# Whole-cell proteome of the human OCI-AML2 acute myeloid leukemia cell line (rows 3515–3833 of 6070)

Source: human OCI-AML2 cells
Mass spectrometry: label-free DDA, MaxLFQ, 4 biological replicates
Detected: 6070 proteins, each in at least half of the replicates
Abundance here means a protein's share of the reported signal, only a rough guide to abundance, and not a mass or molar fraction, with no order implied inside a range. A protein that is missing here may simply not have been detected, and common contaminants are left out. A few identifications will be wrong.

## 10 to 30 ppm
AAR2, Protein AAR2 homolog [Q9Y312]
ABHD16A, Phosphatidylserine lipase ABHD16A [O95870]
ACBD6, Acyl-CoA-binding domain-containing protein 6 [Q9BR61]
ACSL5, Long-chain-fatty-acid--CoA ligase 5 [Q9ULC5]
ACTR8, Actin-related protein 8 [Q9H981]
AGPAT3, 1-acyl-sn-glycerol-3-phosphate acyltransferase gamma [Q9NRZ7]
ALAD, Delta-aminolevulinic acid dehydratase [P13716]
ALDH2, Aldehyde dehydrogenase, mitochondrial [P05091]
ANAPC5, Anaphase-promoting complex subunit 5 [Q9UJX4]
ANKRD27, Ankyrin repeat domain-containing protein 27 [Q96NW4]
ANKS1A, Ankyrin repeat and SAM domain-containing protein 1A [Q92625]
ANO6, Anoctamin-6 [Q4KMQ2]
AOAH, Acyloxyacyl hydrolase [P28039]
APIP, Methylthioribulose-1-phosphate dehydratase [Q96GX9]
ARHGAP18, Rho GTPase-activating protein 18 [Q8N392]
ARID4B, AT-rich interactive domain-containing protein 4B [Q4LE39]
ARL1, ADP-ribosylation factor-like protein 1 [P40616]
ARMT1, Damage-control phosphatase ARMT1 [Q9H993]
ARRDC1, Arrestin domain-containing protein 1 [Q8N5I2]
ASCC1, Activating signal cointegrator 1 complex subunit 1 [Q8N9N2]
ATP6V0A1, V-type proton ATPase 116 kDa subunit a 1 [Q93050]
ATP6V1D, V-type proton ATPase subunit D [Q9Y5K8]
BABAM2, BRISC and BRCA1-A complex member 2 [Q9NXR7]
BAG3, BAG family molecular chaperone regulator 3 [O95817]
BBC3, Bcl-2-binding component 3, isoforms 1/2 [Q9BXH1]
BCKDHB, 2-oxoisovalerate dehydrogenase subunit beta, mitochondrial [P21953]
BCL11A, BCL11 transcription factor A [Q9H165]
BCR, Breakpoint cluster region protein [P11274]
BCS1L, Mitochondrial chaperone BCS1 [Q9Y276]
BECN1, Beclin-1 [Q14457]
BRPF1, Peregrin [P55201]
BUD13, BUD13 homolog [Q9BRD0]
C11orf98, Uncharacterized protein C11orf98 [E9PRG8]
C8orf82, UPF0598 protein C8orf82 [Q6P1X6]
CALCOCO2, Calcium-binding and coiled-coil domain-containing protein 2 [Q13137]
CCDC9, Coiled-coil domain-containing protein 9 [Q9Y3X0]
CCDC91, Coiled-coil domain-containing protein 91 [Q7Z6B0]
CCNB1, G2/mitotic-specific cyclin-B1 [P14635]
CCS, Copper chaperone for superoxide dismutase [O14618]
CD53, Leukocyte surface antigen CD53 [P19397]
CDC45, Cell division control protein 45 homolog [O75419]
CDK4, Cyclin-dependent kinase 4 [P11802]
CEACAM6, Cell adhesion molecule CEACAM6 [P40199]
CELF1, CUGBP Elav-like family member 1 [Q92879]
CENPC, Centromere protein C [Q03188]
CFAP20, Cilia- and flagella-associated protein 20 [Q9Y6A4]
CHMP2B, Charged multivesicular body protein 2b [Q9UQN3]
CHMP6, Charged multivesicular body protein 6 [Q96FZ7]
CHTF18, Chromosome transmission fidelity protein 18 homolog [Q8WVB6]
CIAO3, Cytosolic iron-sulfur assembly component 3 [Q9H6Q4]
CIB1, Calcium and integrin-binding protein 1 [Q99828]
CLCC1, Chloride channel CLIC-like protein 1 [Q96S66]
CLK3, Dual specificity protein kinase CLK3 [P49761]
CLPTM1L, Lipid scramblase CLPTM1L [Q96KA5]
CMTR1, Cap-specific mRNA (nucleoside-2'-O-)-methyltransferase 1 [Q8N1G2]
CNOT11, CCR4-NOT transcription complex subunit 11 [Q9UKZ1]
COA3, Cytochrome c oxidase assembly factor 3 homolog, mitochondrial [Q9Y2R0]
COG4, Conserved oligomeric Golgi complex subunit 4 [Q9H9E3]
COX7B, Cytochrome c oxidase subunit 7B, mitochondrial [P24311]
CPSF4, Cleavage and polyadenylation specificity factor subunit 4 [O95639]
CRELD2, Protein disulfide isomerase CRELD2 [Q6UXH1]
CUTC, Copper homeostasis protein cutC homolog [Q9NTM9]
CXorf38, Uncharacterized protein CXorf38 [Q8TB03]
CYBC1, Cytochrome b-245 chaperone 1 [Q9BQA9]
DCP1A, mRNA-decapping enzyme 1A [Q9NPI6]
DCTN4, Dynactin subunit 4 [Q9UJW0]
DCTN6, Dynactin subunit 6 [O00399]
DDX28, Probable ATP-dependent RNA helicase DDX28 [Q9NUL7]
DDX49, Probable ATP-dependent RNA helicase DDX49 [Q9Y6V7]
DEGS1, Sphingolipid delta(4)-desaturase DES1 [O15121]
DMAP1, DNA methyltransferase 1-associated protein 1 [Q9NPF5]
DNAJC17, DnaJ homolog subfamily C member 17 [Q9NVM6]
DNAJC21, DnaJ homolog subfamily C member 21 [Q5F1R6]
DOCK7, Dedicator of cytokinesis protein 7 [Q96N67]
DOK1, Docking protein 1 [Q99704]
DPM3, Dolichol-phosphate mannosyltransferase subunit 3 [Q9P2X0]
DSN1, Kinetochore-associated protein DSN1 homolog [Q9H410]
DST, Dystonin [Q03001]
EED, Polycomb protein EED [O75530]
EHHADH, Peroxisomal bifunctional enzyme [Q08426]
EMC2, ER membrane protein complex subunit 2 [Q15006]
EMILIN2, EMILIN-2 [Q9BXX0]
EXOSC1, Exosome complex component CSL4 [Q9Y3B2]
F5GX68
FASTKD5, FAST kinase domain-containing protein 5, mitochondrial [Q7L8L6]
FAU, Ubiquitin-like FUBI-ribosomal protein eS30 fusion protein [P62861]
FBXO30, F-box only protein 30 [Q8TB52]
FCGR1A/FCGR1BP, High affinity immunoglobulin gamma Fc receptor I [P12314]
FHL3, Four and a half LIM domains protein 3 [Q13643]
FIBP, Acidic fibroblast growth factor intracellular-binding protein [O43427]
FMR1, Fragile X messenger ribonucleoprotein 1 [Q06787]
FNTB, Protein farnesyltransferase subunit beta [P49356]
FRY, Protein furry homolog [Q5TBA9]
GALE, UDP-glucose 4-epimerase [Q14376]
GCC2, GRIP and coiled-coil domain-containing protein 2 [Q8IWJ2]
GLUL, Glutamine synthetase [P15104]
GOLGA5, Golgin subfamily A member 5 [Q8TBA6]
GOSR1, Golgi SNAP receptor complex member 1 [O95249]
GPATCH8, G patch domain-containing protein 8 [Q9UKJ3]
GPT2, Alanine aminotransferase 2 [Q8TD30]
GSE1, Genetic suppressor element 1 [Q14687]
GSTM3, Glutathione S-transferase Mu 3 [P21266]
HACL1, 2-hydroxyacyl-CoA lyase 1 [Q9UJ83]
HAX1, HCLS1-associated protein X-1 [O00165]
HELZ, Probable helicase with zinc finger domain [P42694]
HPF1, Histone PARylation factor 1 [Q9NWY4]
HPS6, BLOC-2 complex member HPS6 [Q86YV9]
HS2ST1, Heparan sulfate 2-O-sulfotransferase 1 [Q7LGA3]
HTRA2, Serine protease HTRA2, mitochondrial [O43464]
IBA57, Iron-sulfur cluster assembly factor IBA57, mitochondrial [Q5T440]
IER3IP1, Immediate early response 3-interacting protein 1 [Q9Y5U9]
IFT27, Intraflagellar transport protein 27 homolog [Q9BW83]
IL1RAP, Interleukin-1 receptor accessory protein [Q9NPH3]
IMP3, U3 small nucleolar ribonucleoprotein protein IMP3 [Q9NV31]
IMP4, U3 small nucleolar ribonucleoprotein protein IMP4 [Q96G21]
IMPA2, Inositol monophosphatase 2 [O14732]
INTS2, Integrator complex subunit 2 [Q9H0H0]
ITCH, E3 ubiquitin-protein ligase Itchy homolog [Q96J02]
JAGN1, Protein jagunal homolog 1 [Q8N5M9]
KAT8, Histone acetyltransferase KAT8 [Q9H7Z6]
KCMF1, E3 ubiquitin-protein ligase KCMF1 [Q9P0J7]
KDM5C, Lysine-specific demethylase 5C [P41229]
KDSR, 3-ketodihydrosphingosine reductase [Q06136]
KIAA2013, Uncharacterized protein KIAA2013 [Q8IYS2]
KIF13B, Kinesin-like protein KIF13B [Q9NQT8]
KIF20B, Kinesin-like protein KIF20B [Q96Q89]
KIN, DNA/RNA-binding protein KIN17 [O60870]
L2HGDH, L-2-hydroxyglutarate dehydrogenase, mitochondrial [Q9H9P8]
LDAH, Lipid droplet-associated hydrolase [Q9H6V9]
LMO7, LIM domain only protein 7 [Q8WWI1]
LNPK, Endoplasmic reticulum junction formation protein lunapark [Q9C0E8]
LPCAT3, Lysophospholipid acyltransferase 5 [Q6P1A2]
LRSAM1, E3 ubiquitin-protein ligase LRSAM1 [Q6UWE0]
LSM1, U6 snRNA-associated Sm-like protein LSm1 [O15116]
LZTFL1, Leucine zipper transcription factor-like protein 1 [Q9NQ48]
MANBA, Beta-mannosidase [O00462]
MAPK1IP1L, MAPK-interacting and spindle-stabilizing protein-like [Q8NDC0]
MAPK3, Mitogen-activated protein kinase 3 [P27361]
MBD2, Methyl-CpG-binding domain protein 2 [Q9UBB5]
MCFD2, Multiple coagulation factor deficiency protein 2 [Q8NI22]
MCM3AP, Germinal-center associated nuclear protein [O60318]
MED16, Mediator of RNA polymerase II transcription subunit 16 [Q9Y2X0]
MED20, Mediator of RNA polymerase II transcription subunit 20 [Q9H944]
MEFV, Pyrin [O15553]
MFF, Mitochondrial fission factor [Q9GZY8]
MFSD1, Lysosomal dipeptide transporter MFSD1 [Q9H3U5]
MGAT1, Alpha-1,3-mannosyl-glycoprotein 2-beta-N-acetylglucosaminyltransferase [P26572]
MGST2, Microsomal glutathione S-transferase 2 [Q99735]
MICOS10, MICOS complex subunit MIC10 [Q5TGZ0]
MIF4GD, MIF4G domain-containing protein [A9UHW6]
MIS18BP1, Mis18-binding protein 1 [Q6P0N0]
MLLT1, Protein ENL [Q03111]
MORC2, ATPase MORC2 [Q9Y6X9]
MPHOSPH6, M-phase phosphoprotein 6 [Q99547]
MRPL10, Large ribosomal subunit protein uL10m [Q7Z7H8]
MRPL16, Large ribosomal subunit protein uL16m [Q9NX20]
MRPL18, Large ribosomal subunit protein uL18m [Q9H0U6]
MRPL23, Large ribosomal subunit protein uL23m [Q16540]
MRPL3, Large ribosomal subunit protein uL3m [P09001]
MRPL30, Large ribosomal subunit protein uL30m [Q8TCC3]
MRPL41, Large ribosomal subunit protein mL41 [Q8IXM3]
MRPL42, Large ribosomal subunit protein mL42 [Q9Y6G3]
MRPL48, Large ribosomal subunit protein mL48 [Q96GC5]
MRPS10, Small ribosomal subunit protein uS10m [P82664]
MRPS11, Small ribosomal subunit protein uS11m [P82912]
MT-ATP8, ATP synthase F(0) complex subunit 8 [P03928]
MVD, Diphosphomevalonate decarboxylase [P53602]
NCS1, Neuronal calcium sensor 1 [P62166]
NDUFA12, NADH dehydrogenase [ubiquinone] 1 alpha subcomplex subunit 12 [Q9UI09]
NDUFB8, NADH dehydrogenase [ubiquinone] 1 beta subcomplex subunit 8, mitochondrial [O95169]
NFKB2, Nuclear factor NF-kappa-B p100 subunit [Q00653]
NFKBIB, NF-kappa-B inhibitor beta [Q15653]
NFU1, NFU1 iron-sulfur cluster scaffold homolog, mitochondrial [Q9UMS0]
NOL9, Polynucleotide 5'-hydroxyl-kinase NOL9 [Q5SY16]
NOP10, H/ACA ribonucleoprotein complex subunit 3 [Q9NPE3]
NQO1, NAD(P)H dehydrogenase [quinone] 1 [P15559]
NR3C1, Glucocorticoid receptor [P04150]
NRM, Nurim [Q8IXM6]
NSMAF, Protein FAN [Q92636]
NUDT4, Diphosphoinositol polyphosphate phosphohydrolase 2 [Q9NZJ9]
NUDT9, ADP-ribose pyrophosphatase, mitochondrial [Q9BW91]
OGA, Protein O-GlcNAcase [O60502]
OSBPL1A, Oxysterol-binding protein-related protein 1 [Q9BXW6]
PALS2, Protein PALS2 [Q9NZW5]
PAN3, PAN2-PAN3 deadenylation complex subunit PAN3 [Q58A45]
PATL1, Protein PAT1 homolog 1 [Q86TB9]
PDK1, [Pyruvate dehydrogenase (acetyl-transferring)] kinase isozyme 1, mitochondrial [Q15118]
PDPR, Pyruvate dehydrogenase phosphatase regulatory subunit, mitochondrial [Q8NCN5]
PEF1, Peflin [Q9UBV8]
PGGT1B, Geranylgeranyl transferase type-1 subunit beta [P53609]
PIAS1, E3 SUMO-protein ligase PIAS1 [O75925]
PIGK, GPI-anchor transamidase [Q92643]
PITHD1, PITH domain-containing protein 1 [Q9GZP4]
PLBD2, Putative phospholipase B-like 2 [Q8NHP8]
POLE4, DNA polymerase epsilon subunit 4 [Q9NR33]
POLR1F, DNA-directed RNA polymerase I subunit RPA43 [Q3B726]
POLR2D, DNA-directed RNA polymerase II subunit RPB4 [O15514]
POLR2G, DNA-directed RNA polymerase II subunit RPB7 [P62487]
POLR3E, DNA-directed RNA polymerase III subunit RPC5 [Q9NVU0]
POU2F1, POU domain, class 2, transcription factor 1 [P14859]
PPIL3, Peptidyl-prolyl cis-trans isomerase-like 3 [Q9H2H8]
PPP1R11, E3 ubiquitin-protein ligase PPP1R11 [O60927]
PPP2R5A, Serine/threonine-protein phosphatase 2A 56 kDa regulatory subunit alpha isoform [Q15172]
PPP2R5C, Serine/threonine-protein phosphatase 2A 56 kDa regulatory subunit gamma isoform [Q13362]
PRKCA, Protein kinase C alpha type [P17252]
PRKCI, Protein kinase C iota type [P41743]
PROSER2, Proline and serine-rich protein 2 [Q86WR7]
PRPF39, Pre-mRNA-processing factor 39 [Q86UA1]
PSEN1, Presenilin-1 [P49768]
PTGS1, Prostaglandin G/H synthase 1 [P23219]
PUM2, Pumilio homolog 2 [Q8TB72]
PURA, Transcriptional activator protein Pur-alpha [Q00577]
QTRT1, Queuine tRNA-ribosyltransferase catalytic subunit 1 [Q9BXR0]
QTRT2, Queuine tRNA-ribosyltransferase accessory subunit 2 [Q9H974]
RAB11B, Ras-related protein Rab-11B [Q15907]
RAB34, Ras-related protein Rab-34 [Q9BZG1]
RABGAP1, Rab GTPase-activating protein 1 [Q9Y3P9]
RABGAP1L, Rab GTPase-activating protein 1-like [Q5R372]
RABGGTB, Geranylgeranyl transferase type-2 subunit beta [P53611]
RACGAP1, Rac GTPase-activating protein 1 [Q9H0H5]
RALB, Ras-related protein Ral-B [P11234]
RALBP1, RalA-binding protein 1 [Q15311]
RAP1A, Ras-related protein Rap-1A [P62834]
RAPGEF6, Rap guanine nucleotide exchange factor 6 [Q8TEU7]
RBM33, RNA-binding protein 33 [Q96EV2]
RBX1, E3 ubiquitin-protein ligase RBX1 [P62877]
RCC1L, RCC1-like G exchanging factor-like protein [Q96I51]
RCOR3, REST corepressor 3 [Q9P2K3]
RDH11, Retinol dehydrogenase 11 [Q8TC12]
RDH13, Retinol dehydrogenase 13 [Q8NBN7]
RER1, Protein RER1 [O15258]
RGS18, Regulator of G-protein signaling 18 [Q9NS28]
RHOT1, Mitochondrial Rho GTPase 1 [Q8IXI2]
RING1, E3 ubiquitin-protein ligase RING1 [Q06587]
RIPK1, Receptor-interacting serine/threonine-protein kinase 1 [Q13546]
RNASEL, 2-5A-dependent ribonuclease [Q05823]
RNF123, E3 ubiquitin-protein ligase RNF123 [Q5XPI4]
RNF181, E3 ubiquitin-protein ligase RNF181 [Q9P0P0]
ROMO1, Reactive oxygen species modulator 1 [P60602]
RPIA, Ribose-5-phosphate isomerase [P49247]
RPTOR, Regulatory-associated protein of mTOR [Q8N122]
RRM2B, Ribonucleoside-diphosphate reductase subunit M2 B [Q7LG56]
RUNX2, Runt-related transcription factor 2 [Q13950]
SAP30BP, SAP30-binding protein [Q9UHR5]
SATB2, DNA-binding protein SATB2 [Q9UPW6]
SCAF1, Splicing factor, arginine/serine-rich 19 [Q9H7N4]
SCARB2, Lysosome membrane protein 2 [Q14108]
SCML2, Sex comb on midleg-like protein 2 [Q9UQR0]
SCO2, Protein SCO2 homolog, mitochondrial [O43819]
SCRN3, Secernin-3 [Q0VDG4]
SCYL2, SCY1-like protein 2 [Q6P3W7]
SDF2, Stromal cell-derived factor 2 [Q99470]
SDHC, Succinate dehydrogenase cytochrome b560 subunit, mitochondrial [Q99643]
SEC11C, Signal peptidase complex catalytic subunit SEC11C [Q9BY50]
SELENOF, Selenoprotein F [O60613]
SETD2, Histone-lysine N-methyltransferase SETD2 [Q9BYW2]
SH3BP5L, SH3 domain-binding protein 5-like [Q7L8J4]
SH3GLB2, Endophilin-B2 [Q9NR46]
SIRPB1, Signal-regulatory protein beta-1 [O00241]
SLC27A2, Long-chain fatty acid transport protein 2 [O14975]
SLC2A3/SLC2A14, Solute carrier family 2, facilitated glucose transporter member 3 [P11169]
SMAD3, Mothers against decapentaplegic homolog 3 [P84022]
SMN1, Survival motor neuron protein [Q16637]
SNX12, Sorting nexin-12 [Q9UMY4]
SP3, Transcription factor Sp3 [Q02447]
SPEN, Msx2-interacting protein [Q96T58]
SPOUT1, 28S rRNA (uridine-N(3))-methyltransferase [Q5T280]
ST3GAL4, CMP-N-acetylneuraminate-beta-galactosamide-alpha-2,3-sialyltransferase 4 [Q11206]
STX18, Syntaxin-18 [Q9P2W9]
STX5, Syntaxin-5 [Q13190]
SYF2, Pre-mRNA-splicing factor SYF2 [O95926]
SYNGR1, Synaptogyrin-1 [O43759]
SYNGR2, Synaptogyrin-2 [O43760]
SYNRG, Synergin gamma [Q9UMZ2]
TAF4, Transcription initiation factor TFIID subunit 4 [O00268]
TAF6, Transcription initiation factor TFIID subunit 6 [P49848]
TAX1BP1, Tax1-binding protein 1 [Q86VP1]
TBC1D22A, TBC1 domain family member 22A [Q8WUA7]
TBC1D23, TBC1 domain family member 23 [Q9NUY8]
TBC1D9B, TBC1 domain family member 9B [Q66K14]
TEX2, Testis-expressed protein 2 [Q8IWB9]
THEM6, Protein THEM6 [Q8WUY1]
TIMM17B, Mitochondrial import inner membrane translocase subunit Tim17-B [O60830]
TIMM23/TIMM23B, Mitochondrial import inner membrane translocase subunit Tim23 [O14925]
TLK2, Serine/threonine-protein kinase tousled-like 2 [Q86UE8]
TMEM41B, Transmembrane protein 41B [Q5BJD5]
TMEM97, Sigma intracellular receptor 2 [Q5BJF2]
TMF1, TATA element modulatory factor [P82094]
TOPBP1, DNA topoisomerase 2-binding protein 1 [Q92547]
TOR4A, Torsin-4A [Q9NXH8]
TPRKB, EKC/KEOPS complex subunit TPRKB [Q9Y3C4]
TRAPPC12, Trafficking protein particle complex subunit 12 [Q8WVT3]
TRIAP1, TP53-regulated inhibitor of apoptosis 1 [O43715]
TUBGCP4, Gamma-tubulin complex component 4 [Q9UGJ1]
TUT7, Terminal uridylyltransferase 7 [Q5VYS8]
UBE2S, Ubiquitin-conjugating enzyme E2 S [Q16763]
UGDH, UDP-glucose 6-dehydrogenase [O60701]
UHRF2, E3 ubiquitin-protein ligase UHRF2 [Q96PU4]
UNC93B1, Protein unc-93 homolog B1 [Q9H1C4]
UNK, RING finger protein unkempt homolog [Q9C0B0]
USF1, Upstream stimulatory factor 1 [P22415]
USP13, Ubiquitin carboxyl-terminal hydrolase 13 [Q92995]
USP36, Ubiquitin carboxyl-terminal hydrolase 36 [Q9P275]
VAC14, Protein VAC14 homolog [Q08AM6]
VAMP3, Vesicle-associated membrane protein 3 [Q15836]
VKORC1L1, Vitamin K epoxide reductase complex subunit 1-like protein 1 [Q8N0U8]
VPS35L, VPS35 endosomal protein-sorting factor-like [Q7Z3J2]
VPS51, Vacuolar protein sorting-associated protein 51 homolog [Q9UID3]
VTI1B, Vesicle transport through interaction with t-SNAREs homolog 1B [Q9UEU0]
WARS2, Tryptophan--tRNA ligase, mitochondrial [Q9UGM6]
XPO6, Exportin-6 [Q96QU8]
YDJC, Carbohydrate deacetylase [A8MPS7]
YTHDC2, 3'-5' RNA helicase YTHDC2 [Q9H6S0]
ZNF148, Zinc finger protein 148 [Q9UQR1]
ZNF185, Zinc finger protein 185 [O15231]
ZNF22, Zinc finger protein 22 [P17026]
ZNF24, Zinc finger protein 24 [P17028]
ZNF318, Zinc finger protein 318 [Q5VUA4]
ZNF830, Zinc finger protein 830 [Q96NB3]